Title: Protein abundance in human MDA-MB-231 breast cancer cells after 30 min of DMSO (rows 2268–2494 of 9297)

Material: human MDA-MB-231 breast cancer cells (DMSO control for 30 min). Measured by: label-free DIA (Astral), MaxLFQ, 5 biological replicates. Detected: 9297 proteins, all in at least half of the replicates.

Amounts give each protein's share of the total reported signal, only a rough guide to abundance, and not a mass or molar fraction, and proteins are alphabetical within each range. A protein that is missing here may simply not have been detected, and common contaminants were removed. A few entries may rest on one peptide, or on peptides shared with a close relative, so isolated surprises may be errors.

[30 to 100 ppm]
- AASS, Alpha-aminoadipic semialdehyde synthase, mitochondrial
- ACTR10, Actin-related protein 10
- ACYP1, Acylphosphatase-1
- ADRM1, Proteasomal ubiquitin receptor ADRM1
- AGFG1, Arf-GAP domain and FG repeat-containing protein 1
- AKAP9, A-kinase anchor protein 9
- ANXA8, Annexin A8
- AP3M1, AP-3 complex subunit mu-1
- APOBEC3C, DNA dC->dU-editing enzyme APOBEC-3C
- AQR, RNA helicase aquarius
- ARHGEF2, Rho guanine nucleotide exchange factor 2
- ARMC1, Armadillo repeat-containing protein 1
- ATAD1, Outer mitochondrial transmembrane helix translocase
- ATG5, Autophagy protein 5
- ATXN10, Ataxin-10
- AUP1, Lipid droplet-regulating VLDL assembly factor AUP1
- BAG5, BAG family molecular chaperone regulator 5
- BAZ1B, Tyrosine-protein kinase BAZ1B
- BCAR1, Breast cancer anti-estrogen resistance protein 1
- BCAR3, Breast cancer anti-estrogen resistance protein 3
- BID, BH3-interacting domain death agonist
- BUD31, Protein BUD31 homolog
- C11orf68, UPF0696 protein C11orf68
- CASP6, Caspase-6
- CCDC6, Coiled-coil domain-containing protein 6
- CDC42BPB, Serine/threonine-protein kinase MRCK beta
- CDK11A, Cyclin-dependent kinase 11A
- CHERP, Calcium homeostasis endoplasmic reticulum protein
- CHMP2A, Charged multivesicular body protein 2a
- CHMP2B, Charged multivesicular body protein 2b
- CHTOP, Chromatin target of PRMT1 protein
- CNPY3, Protein canopy homolog 3
- CPPED1, Serine/threonine-protein phosphatase CPPED1
- CTCF, Transcriptional repressor CTCF
- CTNNBL1, Beta-catenin-like protein 1
- CTR9, RNA polymerase-associated protein CTR9 homolog
- CUX1, Homeobox protein cut-like 1
- CYBRD1, Plasma membrane ascorbate-dependent reductase CYBRD1
- DCPS, m7GpppX diphosphatase
- DCTN6, Dynactin subunit 6
- DDRGK1, DDRGK domain-containing protein 1
- DDX23, Probable ATP-dependent RNA helicase DDX23
- DDX47, Probable ATP-dependent RNA helicase DDX47
- DENND10, DENN domain-containing protein 10
- DNAJC11, DnaJ homolog subfamily C member 11
- DNM3, Dynamin-3
- DR1, Protein Dr1
- DRAP1, Dr1-associated corepressor
- DSG2, Desmoglein-2
- DUSP12, Dual specificity protein phosphatase 12
- EDC4, Enhancer of mRNA-decapping protein 4
- ELOVL1, Very long chain fatty acid elongase 1
- EMC1, ER membrane protein complex subunit 1
- EMC7, Endoplasmic reticulum membrane protein complex subunit 7
- EML2, Echinoderm microtubule-associated protein-like 2
- EPB41L2, Band 4.1-like protein 2
- EPN1, Epsin-1
- ERGIC1, Endoplasmic reticulum-Golgi intermediate compartment protein 1
- EXOSC2, Exosome complex component RRP4
- EXOSC7, Exosome complex component RRP42
- EXOSC9, Exosome complex component RRP45
- FAF1, FAS-associated factor 1
- FAM136A, Protein FAM136A
- FBLN1, Fibulin-1
- FKBP7, Peptidyl-prolyl cis-trans isomerase FKBP7
- FMNL3, Formin-like protein 3
- FN1, Fibronectin
- FUT8, Alpha-(1,6)-fucosyltransferase
- GALNT10, Polypeptide N-acetylgalactosaminyltransferase 10
- GNA13, Guanine nucleotide-binding protein subunit alpha-13
- GNL2, Nucleolar GTP-binding protein 2
- GOLGA2, Golgin subfamily A member 2
- GOLGA4, Golgin subfamily A member 4
- GOLM1, Golgi membrane protein 1
- GRIPAP1, GRIP1-associated protein 1
- GRN, Progranulin
- GSTM1, Glutathione S-transferase Mu 1
- GTSE1, G2 and S phase-expressed protein 1
- GYS1, Glycogen [starch] synthase, muscle
- HGH1, Protein HGH1 homolog
- HIBCH, 3-hydroxyisobutyryl-CoA hydrolase, mitochondrial
- HRAS, GTPase HRas
- IFIT1, Antiviral innate immune response effector IFIT1
- IK, Protein Red
- ILKAP, Integrin-linked kinase-associated serine/threonine phosphatase 2C
- IRF2BP2, Interferon regulatory factor 2-binding protein 2
- IRF3, Interferon regulatory factor 3
- ITGAV, Integrin alpha-V
- KDM1A, Lysine-specific histone demethylase 1A
- LMO7, LIM domain only protein 7
- M6PR, Cation-dependent mannose-6-phosphate receptor
- MACROD1, ADP-ribose glycohydrolase MACROD1
- MARCKSL1, MARCKS-related protein
- MDP1, Magnesium-dependent phosphatase 1
- MELTF, Melanotransferrin
- MFN2, Mitofusin-2
- MICOS10, MICOS complex subunit MIC10
- MNAT1, CDK-activating kinase assembly factor MAT1
- MORF4L1, Mortality factor 4-like protein 1
- MPZL1, Myelin protein zero-like protein 1
- MRPL10, Large ribosomal subunit protein uL10m
- MRPL11, Large ribosomal subunit protein uL11m
- MRPL19, Large ribosomal subunit protein bL19m
- MRPL33, Large ribosomal subunit protein bL33m
- MRPL37, Large ribosomal subunit protein mL37
- MRPL46, Large ribosomal subunit protein mL46
- MRPL49, Large ribosomal subunit protein mL49
- MRPS16, Small ribosomal subunit protein bS16m
- MRPS18B, Small ribosomal subunit protein mS40
- MRPS23, Small ribosomal subunit protein mS23
- MSH2, DNA mismatch repair protein Msh2
- MSRA, Mitochondrial peptide methionine sulfoxide reductase
- MT-ATP6, ATP synthase F(0) complex subunit a
- NDUFV2, NADH dehydrogenase [ubiquinone] flavoprotein 2, mitochondrial
- NES, Nestin
- NIF3L1, NIF3-like protein 1
- NIFK, MKI67 FHA domain-interacting nucleolar phosphoprotein
- NIPSNAP2, Protein NipSnap homolog 2
- NIPSNAP3A, Protein NipSnap homolog 3A
- NME7, Nucleoside diphosphate kinase homolog 7
- NOL7, U3 small nucleolar RNA-associated protein NOL7
- NOP14, Nucleolar protein 14
- NQO1, NAD(P)H dehydrogenase [quinone] 1
- NTMT1, N-terminal Xaa-Pro-Lys N-methyltransferase 1
- NTPCR, Cancer-related nucleoside-triphosphatase
- NUB1, NEDD8 ultimate buster 1
- NUDCD2, NudC domain-containing protein 2
- NUDT1, Oxidized purine nucleoside triphosphate hydrolase
- NUDT9, ADP-ribose pyrophosphatase, mitochondrial
- NUP160, Nuclear pore complex protein Nup160
- OGFOD1, Prolyl 3-hydroxylase OGFOD1
- PARD3, Partitioning defective 3 homolog
- PCYT2, Ethanolamine-phosphate cytidylyltransferase
- PDCD4, Programmed cell death protein 4
- PEX19, Peroxisomal biogenesis factor 19
- PFN3, Profilin-3
- PGK2, Phosphoglycerate kinase 2
- PHF10, PHD finger protein 10
- PINX1, PIN2/TERF1-interacting telomerase inhibitor 1
- PLPBP, Pyridoxal phosphate homeostasis protein
- PLXNB2, Plexin-B2
- PNPLA6, Patatin-like phospholipase domain-containing protein 6
- POLA2, DNA polymerase alpha subunit B
- POLE3, DNA polymerase epsilon subunit 3
- POLR2C, DNA-directed RNA polymerase II subunit RPB3
- PPIH, Peptidyl-prolyl cis-trans isomerase H
- PPP4R1, Serine/threonine-protein phosphatase 4 regulatory subunit 1
- PPP6R1, Serine/threonine-protein phosphatase 6 regulatory subunit 1
- PRCP, Lysosomal Pro-X carboxypeptidase
- PRKACA, cAMP-dependent protein kinase catalytic subunit alpha
- PRKACB, cAMP-dependent protein kinase catalytic subunit beta
- PRKCD, Protein kinase C delta type
- PRNP, Major prion protein
- PRP4K, Serine/threonine-protein kinase PRP4 homolog
- PRPF3, U4/U6 small nuclear ribonucleoprotein Prp3
- PTCD3, Small ribosomal subunit protein mS39
- PTK2, Focal adhesion kinase 1
- PTK6, Protein-tyrosine kinase 6
- PTP4A2, Protein tyrosine phosphatase type IVA 2
- QNG1, Queuosine 5'-phosphate N-glycosylase/hydrolase
- QSOX2, Sulfhydryl oxidase 2
- RAB34, Ras-related protein Rab-34
- RAB3GAP1, Rab3 GTPase-activating protein catalytic subunit
- RAB5B, Ras-related protein Rab-5B
- RAB8B, Ras-related protein Rab-8B
- RAI14, Ankycorbin
- RALB, Ras-related protein Ral-B
- RBM10, RNA-binding protein 10
- RFC2, Replication factor C subunit 2
- RFC3, Replication factor C subunit 3
- RIMOC1, RAB7A-interacting MON1-CCZ1 complex subunit 1
- RIPOR1, Rho family-interacting cell polarization regulator 1
- RNF126, E3 ubiquitin-protein ligase RNF126
- RPS6KA3, Ribosomal protein S6 kinase alpha-3
- RRAS2, Ras-related protein R-Ras2
- SART1, U4/U6.U5 tri-snRNP-associated protein 1
- SCAF11, Protein SCAF11
- SCRIB, Protein scribble homolog
- SDC1, Syndecan-1
- SDHAF4, Succinate dehydrogenase assembly factor 4, mitochondrial
- SELENOI, Ethanolaminephosphotransferase 1
- SMAD3, Mothers against decapentaplegic homolog 3
- SMCHD1, Structural maintenance of chromosomes flexible hinge domain-containing protein 1
- SNAP29, Synaptosomal-associated protein 29
- SPATA20, Spermatogenesis-associated protein 20
- SPINT2, Kunitz-type protease inhibitor 2
- SREK1, Splicing regulatory glutamine/lysine-rich protein 1
- SRXN1, Sulfiredoxin-1
- STAMBP, STAM-binding protein
- STK25, Serine/threonine-protein kinase 25
- SYNJ2BP, Synaptojanin-2-binding protein
- TACC2, Transforming acidic coiled-coil-containing protein 2
- TBC1D2, TBC1 domain family member 2A
- TBC1D2B, TBC1 domain family member 2B
- TEX264, Testis-expressed protein 264
- THOC5, THO complex subunit 5
- TIMM8B, Mitochondrial import inner membrane translocase subunit Tim8 B
- TMBIM1, Protein lifeguard 3
- TMEM11, Transmembrane protein 11, mitochondrial
- TMEM97, Sigma intracellular receptor 2
- TMTC3, Protein O-mannosyl-transferase TMTC3
- TMX2, Thioredoxin-related transmembrane protein 2
- TNPO2, Transportin-2
- TOM1L2, TOM1-like protein 2
- TSEN15, tRNA-splicing endonuclease subunit Sen15
- TSG101, Tumor susceptibility gene 101 protein
- TTC38, Tetratricopeptide repeat protein 38
- UACA, Uveal autoantigen with coiled-coil domains and ankyrin repeats
- UBAP2, Ubiquitin-associated protein 2
- UBE2S, Ubiquitin-conjugating enzyme E2 S
- UBL4A, Ubiquitin-like protein 4A
- UBQLN4, Ubiquilin-4
- UBR2, E3 ubiquitin-protein ligase UBR2
- UNC45A, Protein unc-45 homolog A
- UQCR10, Cytochrome b-c1 complex subunit 9
- UQCRH, Cytochrome b-c1 complex subunit 6, mitochondrial
- UTP20, Small subunit processome component 20 homolog
- VAC14, Protein VAC14 homolog
- VKORC1, Vitamin K epoxide reductase complex subunit 1
- VMA21, Vacuolar ATPase assembly integral membrane protein VMA21
- VMP1, Vacuole membrane protein 1
- VPS45, Vacuolar protein sorting-associated protein 45
- WDFY1, WD repeat and FYVE domain-containing protein 1
- YKT6, Synaptobrevin homolog YKT6
- ZFPL1, Zinc finger protein-like 1
- ZNF143, Zinc finger protein 143
- ZNF622, Cytoplasmic 60S subunit biogenesis factor ZNF622